## PP_5196 (Iron ABC transporter, periplasmic iron-binding protein, putative) in Pseudomonas putida

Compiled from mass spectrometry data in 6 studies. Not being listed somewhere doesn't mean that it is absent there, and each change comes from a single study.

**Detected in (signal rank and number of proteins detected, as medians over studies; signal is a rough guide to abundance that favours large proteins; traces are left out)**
cultured cells — rank 740 of 1800 (6 studies, 520 to 1000)

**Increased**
engineered Pseudomonas putida KT2440 strain 2162 cells | gacA deletion vs parent strain | 2.1x (n=4)
cells of engineered Pseudomonas putida KT2440 strains | evolved strain LSM1 vs parental strain JE3692, both in glucose minimal medium | 3.4x (n=4)
cells of engineered Pseudomonas putida KT2440 strains | evolved strain LSM1 vs parental strain JE3692, both in high sugar mixture medium | 3.2x (n=4)